Title: GNB1 Guanine nucleotide-binding protein G(I)/G(S)/G(T) subunit beta-1 in Homo sapiens (entries 1 to 268 of 1341)

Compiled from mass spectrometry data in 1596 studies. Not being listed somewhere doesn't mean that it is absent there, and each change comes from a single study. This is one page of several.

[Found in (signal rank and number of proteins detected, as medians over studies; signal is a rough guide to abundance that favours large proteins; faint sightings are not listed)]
amygdala [no. 10 of 1700 (1 study)]
middle temporal gyrus [no. 20 of 3200 (1 study)]
entorhinal cortex [no. 29 of 4800 (1 study)]
sensorimotor cortex [no. 24 of 3200 (1 study)]
CA1 region of hippocampus [no. 40 of 5300 (1 study)]
substantia nigra [no. 39 of 3200 (4 studies, 19 to 81)]
perirhinal cortex [no. 50 of 4900 (1 study)]
hippocampus [no. 52 of 4100 (4 studies, 23 to 200)]
frontal cortex [no. 51 of 3500 (6 studies, 11 to 84)]
brain [no. 60 of 4300 (6 studies, 41 to 220)]
induced neurons [no. 74 of 5900 (5 studies, 64 to 2300)]
retina [no. 62 of 4100 (2 studies, 54 to 70)]
cerebellum [no. 62 of 3700 (5 studies, 18 to 170)]
temporal lobe [no. 63 of 3800 (1 study)]
parietal cortex [no. 64 of 3700 (1 study)]
high-grade glioma [no. 64 of 3500 (2 studies, 44 to 84)]
white matter [no. 50 of 2000 (6 studies, 43 to 100)]
cerebral cortex [no. 78 of 4600 (6 studies, 12 to 320)]
NBL-S cells [no. 75 of 3900 (1 study)]
HFE145 cells [no. 61 of 2400 (1 study)]
olfactory bulb [no. 72 of 3000 (2 studies, 49 to 94)]
temporal cortex [no. 100 of 5300 (1 study)]
neural retina [no. 40 of 810 (1 study)]
occipital cortex [no. 91 of 3800 (1 study)]
differentiated neurons [no. 88 of 3200 (1 study)]
motor cortex [no. 87 of 3000 (1 study)]
Ewing sarcoma cells [no. 140 of 7300 (1 study)]
frontal lobe [no. 89 of 3000 (1 study)]
subplate [no. 49 of 830 (1 study)]
dentate gyrus [no. 130 of 4900 (1 study)]
skin mast cells [no. 100 of 2900 (1 study)]
iPSC-derived midbrain dopaminergic neurons [no. 150 of 6800 (2 studies, 150 to 160)]
cerebellar white matter [no. 56 of 890 (1 study)]
pluripotent stem cell-derived neurons [no. 120 of 4100 (1 study)]
spinal cord [no. 56 of 820 (1 study)]
QH cells [no. 120 of 3500 (1 study)]
cultured adipocytes [no. 160 of 6000 (1 study)]
proximal tubular epithelial cells [no. 160 of 6400 (1 study)]
cerebellar cortex [no. 70 of 1100 (2 studies, 67 to 72)]
COR-L24 cells [no. 190 of 8500 (1 study)]
dorsolateral prefrontal cortex [no. 120 of 2800 (1 study)]
ovary [no. 130 of 3600 (2 studies, 52 to 210)]
cortical neurons [no. 100 of 2200 (1 study)]
infected red blood cells (Plasmodium falciparum with Homo sapiens) [no. 100 of 1900 (1 study)]
D283 Med cells [no. 240 of 9600 (1 study)]
CuFi-5 cells [no. 150 of 3700 (1 study)]
premotor cortex [no. 150 of 3700 (1 study)]
SU.86.86 cells [no. 220 of 7900 (1 study)]
adipose tissue mast cells [no. 140 of 3000 (1 study)]
metastatic pancreatic ductal adenocarcinoma tumor [no. 210 of 7000 (1 study)]
KGN cells [no. 160 of 4100 (3 studies, 150 to 290)]
craniopharyngioma [no. 160 of 3600 (1 study)]
brain organoids (Homo sapiens with Oropouche virus) [no. 190 of 5200 (1 study)]
monocyte-derived mature dendritic cells (Homo sapiens with Human alphaherpesvirus 2) [no. 180 of 3900 (1 study)]
circulating osteoprogenitor cells [no. 150 of 2900 (1 study)]
RH36 cells [no. 190 of 4300 (1 study)]
jejunal mucosa [no. 230 of 6400 (1 study)]
neuroepithelial stem cells [no. 160 of 3200 (1 study)]
neutrophils [no. 170 of 3200 (3 studies, 120 to 720)]
striatum [no. 85 of 840 (1 study)]
BE(2)-C cells [no. 220 of 5400 (2 studies, 84 to 350)]
lentoid bodies [no. 280 of 8700 (1 study)]
TT cells [no. 270 of 8100 (1 study)]
3D intestinal model [no. 98 of 1100 (1 study)]
bone marrow stromal cells [no. 160 of 2800 (2 studies, 140 to 180)]
dorsal subventricular zone [no. 84 of 770 (1 study)]
teratoma [no. 180 of 3400 (1 study)]
iPSC-derived cortical neurons [no. 230 of 5500 (2 studies)]
LX-2 cells [no. 270 of 7300 (2 studies, 200 to 340)]
monocyte-derived mature dendritic cells [no. 200 of 3900 (1 study)]
brainstem [no. 210 of 4000 (1 study)]
retinal pigment epithelium [no. 280 of 7100 (1 study)]
hepatic stellate cells [no. 260 of 6400 (1 study)]
subcutaneous adipose tissue [no. 180 of 3100 (4 studies, 120 to 1000)]
DKFZ-BT66 cells [no. 260 of 5700 (1 study)]
lateral ganglionic eminence [no. 94 of 770 (1 study)]
jejunal enteroids [no. 280 of 6700 (1 study)]
thoracic aorta [no. 280 of 6800 (1 study)]
SU-DIPGXIII cells [no. 180 of 2600 (1 study)]
143B cells [no. 230 of 4500 (1 study)]
SK-N-BE(2)-C cells [no. 240 of 4700 (1 study)]
HBLAK cells [no. 170 of 2400 (1 study)]
mature monocyte-derived dendritic cells (Homo sapiens with human herpesvirus 2) [no. 220 of 3800 (1 study)]
KYSE-270 cells [no. 320 of 8300 (1 study)]
medulla oblongata [no. 190 of 2900 (1 study)]
neural stem cell spheroids [no. 190 of 2600 (1 study)]
thyroid gland [no. 230 of 4000 (3 studies, 220 to 260)]
SK-N-BE(2) cells [no. 290 of 6600 (2 studies, 290 to 300)]
peripheral blood AML blasts [no. 270 of 5500 (1 study)]
HSMM-C3 cells [no. 240 of 4100 (1 study)]
myoblasts (Homo sapiens with Zika virus) [no. 210 of 3300 (1 study)]
memory T cells [no. 280 of 5500 (1 study)]
cytotrophoblast progenitor cells [no. 210 of 2900 (1 study)]
prefrontal cortex [no. 160 of 1600 (3 studies, 81 to 960)]
skeletal muscle myotubes [no. 230 of 3400 (2 studies, 160 to 290)]
OECM-1 cells [no. 320 of 6700 (1 study)]
platelets [no. 220 of 3100 (7 studies, 64 to 1500)]
peripheral blood leukemia cells [no. 300 of 5600 (3 studies, 250 to 490)]
U251 cells [no. 290 of 5400 (3 studies, 280 to 990)]
adipose-derived stem cells [no. 220 of 3100 (1 study)]
feces (microbial community with Homo sapiens) [no. 160 of 1600 (1 study)]
colon [no. 260 of 4300 (9 studies, middle half 220 to 500)]
Huh7 cells (Homo sapiens with Dengue virus) [no. 170 of 1800 (1 study)]
epiretinal membrane [no. 140 of 1200 (1 study)]
aortic valve [no. 250 of 3800 (1 study)]
MD55A3 cells [no. 350 of 7700 (1 study)]
NCI-H660 cells [no. 390 of 9500 (1 study)]
ReN-derived astrocytes [no. 200 of 2300 (1 study)]
iris [no. 210 of 2800 (1 study)]
visceral adipose tissue [no. 190 of 2300 (3 studies, 170 to 210)]
right atrial appendage [no. 260 of 3900 (1 study)]
liver sinusoidal endothelial cells [no. 340 of 6800 (1 study)]
3D intestinal model (Homo sapiens with Entamoeba histolytica) [no. 150 of 1200 (1 study)]
iPSC-derived macrophages [no. 280 of 4500 (4 studies, 220 to 430)]
naive T cells [no. 310 of 5400 (1 study)]
differentiated neural progenitor cells [no. 320 of 5900 (1 study)]
intracellular in epithelial cells (Pseudomonas aeruginosa with Homo sapiens) [no. 280 of 4200 (1 study)]
microglia [no. 360 of 7200 (1 study)]
iPSC-derived myoblasts [no. 320 of 5700 (1 study)]
paraganglioma [no. 250 of 3500 (1 study)]
iPSC-derived astrocytes (Homo sapiens with JC polyomavirus) [no. 370 of 7600 (1 study)]
ME-1 cells [no. 330 of 5800 (1 study)]
monocyte-derived mature dendritic cells (Homo sapiens with Human alphaherpesvirus 1) [no. 270 of 3900 (1 study)]
blood platelets [no. 190 of 1900 (3 studies, 180 to 1300)]
HEK293T cells (Homo sapiens with Severe acute respiratory syndrome coronavirus 2) [no. 320 of 5200 (1 study)]
bone marrow [no. 270 of 3800 (2 studies, 210 to 330)]
myospheres [no. 220 of 2500 (1 study)]
pluripotent stem cells [no. 330 of 5600 (1 study)]
jejunal enterocytes [no. 340 of 6200 (1 study)]
iPSC-derived cardiac cells [no. 370 of 6800 (1 study)]
ascending colon [no. 210 of 2300 (1 study)]
mature monocyte-derived dendritic cells [no. 280 of 3800 (1 study)]
CD8+ CAR-T cells [no. 360 of 6400 (1 study)]
OVCAR-3 cells [no. 390 of 7300 (3 studies, 250 to 1100)]
alveolar type 2 epithelial cells [no. 230 of 2600 (1 study)]
induced hepatocytes [no. 350 of 5900 (1 study)]
colon goblet cells [no. 380 of 6800 (1 study)]
HUVEC-CS cells [no. 360 of 5900 (1 study)]
H4 cells [no. 330 of 5100 (1 study)]
brainstem organoids [no. 260 of 3000 (1 study)]
testicular peritubular cells [no. 160 of 1200 (1 study)]
lung adenocarcinoma [no. 330 of 4800 (2 studies, 170 to 480)]
Huh7 cells (Homo sapiens with Poliovirus) [no. 200 of 1800 (1 study)]
dental pulp [no. 140 of 870 (1 study)]
H226 cells [no. 260 of 3100 (1 study)]
femoral artery [no. 290 of 3600 (1 study)]
cortical organoids [no. 330 of 4800 (5 studies, 170 to 1100)]
monocyte-derived macrophages [no. 300 of 3900 (10 studies, middle half 180 to 440)]
infrarenal aorta [no. 230 of 2300 (1 study)]
SKM-1 cells [no. 370 of 6000 (1 study)]
AC16 cells [no. 390 of 6500 (2 studies, 250 to 530)]
hESC-derived organoids [no. 410 of 7200 (1 study)]
DKFZ-BT40 cells [no. 360 of 5600 (1 study)]
cortical plate [no. 250 of 2600 (1 study)]
brain parenchyma [no. 120 of 570 (1 study)]
A549-ACE2 cells (Homo sapiens with Severe acute respiratory syndrome-related coronavirus) [no. 370 of 5700 (1 study)]
HMEC-1 cells [no. 280 of 3300 (1 study)]
ML-2 cells [no. 380 of 5800 (1 study)]
BT12 cells [no. 250 of 2400 (1 study)]
cerebral organoids [no. 370 of 5400 (9 studies, middle half 300 to 610)]
NCI-H1650 cells [no. 290 of 3300 (1 study)]
MUTZ-3 cells [no. 330 of 4200 (1 study)]
iPSC-derived microglia [no. 350 of 4800 (4 studies, 140 to 1500)]
iPSC-derived neurons [no. 420 of 6600 (5 studies, 120 to 800)]
differentiated SH-SY5Y cells [no. 190 of 1300 (1 study)]
WaGa cells (Homo sapiens with Merkel cell polyomavirus) [no. 330 of 4200 (1 study)]
keratinocytes [no. 330 of 4000 (5 studies, 140 to 830)]
blood [no. 300 of 3400 (1 study)]
bronchial epithelial cells (Homo sapiens with Severe acute respiratory syndrome coronavirus 2) [no. 380 of 5400 (1 study)]
SH-SY5Y cells [no. 440 of 7100 (16 studies, middle half 230 to 1000)]
NLF cells [no. 320 of 3600 (1 study)]
H9 embryonic stem cells [no. 360 of 4600 (1 study)]
medial ganglionic eminence [no. 150 of 760 (1 study)]
PEO1 cells [no. 420 of 6300 (1 study)]
podocytes [no. 270 of 2700 (2 studies, 170 to 380)]
uterosacral ligament [no. 160 of 870 (1 study)]
SK-N-BE(2) cells (Homo sapiens with Human alphaherpesvirus 3) [no. 400 of 5600 (1 study)]
skin organoid epidermis [no. 450 of 7100 (1 study)]
HPNE cells [no. 380 of 4900 (1 study)]
MOLM-13 cells [no. 380 of 4800 (4 studies, 180 to 970)]
Merkel cell carcinoma xenograft tumor (Homo sapiens with Mus musculus) [no. 560 of 11000 (1 study)]
SK-N-SH cells [no. 310 of 3300 (1 study)]
thrombus [no. 230 of 1800 (2 studies, 220 to 240)]
induced regulatory T cells [no. 320 of 3500 (1 study)]
bronchial epithelial cells (Homo sapiens with Severe acute respiratory syndrome-related coronavirus) [no. 400 of 5400 (1 study)]
glioblastoma tumor [no. 310 of 3100 (1 study)]
UPMD2 cells [no. 310 of 3200 (1 study)]
92-1 cells [no. 300 of 2900 (1 study)]
macrophages [no. 340 of 3600 (2 studies, 210 to 460)]
OCI-AML3 cells [no. 370 of 4300 (3 studies, 190 to 730)]
Jurkat cells [no. 420 of 5600 (17 studies, middle half 300 to 800)]
Flp-In 293 cells [no. 490 of 7700 (1 study)]
granulosa cells [no. 360 of 4000 (4 studies, 110 to 730)]
meibomian gland carcinoma cells [no. 350 of 3800 (1 study)]
bladder cancer cell lines [no. 400 of 4900 (1 study)]
ovarian carcinoma [no. 380 of 4400 (1 study)]
PeTa cells [no. 340 of 3700 (1 study)]
UPMM3 cells [no. 320 of 3200 (1 study)]
mammary gland [no. 180 of 950 (1 study)]
colon submucosa/wall [no. 320 of 3000 (1 study)]
RS4;11 cells [no. 440 of 5800 (1 study)]
OCI-AML5 cells [no. 450 of 5900 (1 study)]
Mono-Mac-6 cells [no. 450 of 6000 (1 study)]
OVCAR-8 cells [no. 380 of 4100 (2 studies, 290 to 460)]
BEAS-2B cells [no. 290 of 2500 (3 studies, 210 to 480)]
adrenal medulla [no. 290 of 2400 (1 study)]
midbrain organoids [no. 390 of 4400 (2 studies, 65 to 710)]
induced pluripotent stem cells [no. 500 of 7200 (19 studies, middle half 400 to 600)]
enteroids [no. 470 of 6300 (1 study)]
colon mucosa [no. 360 of 3700 (4 studies, 340 to 1400)]
appendix [no. 270 of 2000 (1 study)]
SK-MEL-239 cells [no. 410 of 4700 (1 study)]
pancreatic stellate cells [no. 390 of 4200 (1 study)]
blood neutrophils [no. 370 of 3900 (8 studies, middle half 310 to 580)]
intrahepatic cholangiocarcinoma cell lines [no. 310 of 2700 (1 study)]
thymus [no. 330 of 3100 (1 study)]
WM239A cells [no. 510 of 7200 (1 study)]
Kasumi-1 cells [no. 440 of 5200 (2 studies, 430 to 440)]
dermal fibroblasts [no. 450 of 5300 (10 studies, middle half 360 to 720)]
mature monocyte-derived dendritic cells (Homo sapiens with human herpesvirus 1) [no. 380 of 3800 (1 study)]
hTERT-BJ-5ta fibroblasts [no. 300 of 2300 (1 study)]
dental pulp stem cells [no. 400 of 4400 (1 study)]
Huh7 cells (Homo sapiens with Zika virus) [no. 260 of 1800 (1 study)]
EOL-1 cells [no. 470 of 5900 (1 study)]
iPSC-derived midbrain progenitor cells [no. 500 of 6700 (1 study)]
articular chondrocytes [no. 520 of 7200 (1 study)]
HEK293 Flp-In cells [no. 570 of 8400 (1 study)]
aortic endothelial cells [no. 490 of 6100 (2 studies, 240 to 740)]
HFF-1 cells (Homo sapiens with Monkeypox virus) [no. 340 of 3000 (1 study)]
OV231 cells [no. 530 of 7200 (1 study)]
diffuse intrinsic pontine glioma cells [no. 320 of 2600 (1 study)]
SW48 cells [no. 370 of 3400 (1 study)]
cardiac endothelial cells [no. 580 of 8400 (1 study)]
SK-OV-3 cells [no. 400 of 3900 (5 studies, 230 to 610)]
SK-N-SH cells (Homo sapiens with West Nile virus) [no. 360 of 3200 (1 study)]
transplanted colon organoids [no. 430 of 4700 (1 study)]
KG-1a cells [no. 490 of 6000 (1 study)]
PC-3 and PC-3M cells [no. 320 of 2600 (1 study)]
blood outgrowth endothelial cells [no. 580 of 8300 (1 study)]
SW1710 cells [no. 320 of 2500 (1 study)]
left atrium [no. 470 of 5300 (1 study)]
A431 cells [no. 510 of 6200 (4 studies, 210 to 970)]
OCI cells [no. 350 of 2900 (1 study)]
VM-Cub-1 cells [no. 320 of 2400 (1 study)]
hepatocyte-like cells [no. 370 of 3300 (1 study)]
tumor pericytes [no. 490 of 5600 (1 study)]
internal thoracic artery endothelial cells [no. 360 of 3000 (1 study)]
adipocytes [no. 400 of 3700 (2 studies, 360 to 440)]
lung [no. 370 of 3200 (10 studies, middle half 260 to 490)]
AML blasts [no. 500 of 5800 (2 studies, 490 to 510)]
mesenchymal stem cells [no. 470 of 5100 (4 studies, 360 to 2800)]
SK-N-SH cells (Homo sapiens with Japanese encephalitis virus) [no. 370 of 3200 (1 study)]
glomeruli [no. 240 of 1300 (4 studies, 160 to 380)]
activated CD4+ T cells [no. 390 of 3400 (1 study)]
colon cancer cells [no. 520 of 6100 (1 study)]
Huh7 xenograft tumor (Homo sapiens with Mus musculus) [no. 440 of 4400 (1 study)]
CD4+ CAR-T cells [no. 470 of 5100 (1 study)]
KG-1 cells [no. 520 of 6000 (1 study)]
medulloblastoma [no. 580 of 7700 (2 studies, 560 to 600)]
pelvis [no. 490 of 5400 (1 study)]
1411H cells [no. 300 of 2100 (1 study)]
HFFF2 cells [no. 540 of 6700 (1 study)]
Burkitt lymphoma tumor [no. 460 of 4900 (1 study)]
regulatory T cells [no. 370 of 3100 (1 study)]
SIG-M5 cells [no. 510 of 5800 (1 study)]
PLB-985 cells [no. 520 of 5900 (1 study)]
gingival epithelial cells [no. 230 of 1100 (1 study)]
cholangiocytes [no. 580 of 7500 (1 study)]